## CD630_17640 Phenylalanyl-tRNA synthetase beta chain, Clostridioides difficile

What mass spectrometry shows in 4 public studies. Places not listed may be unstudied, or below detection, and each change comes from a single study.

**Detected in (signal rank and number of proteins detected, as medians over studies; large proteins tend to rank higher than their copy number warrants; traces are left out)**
• cultured cells | #280 of 1600 (3 studies, 270 to 450)
• cultured cells (Clostridioides difficile with Agathobacter rectalis) | #560 of 1700 (1 study)

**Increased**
• spores of Clostridioides difficile 630 vs vegetative cells of Clostridioides difficile 630 grown in culture; spores vs vegetative cells: 1.8× (n=3)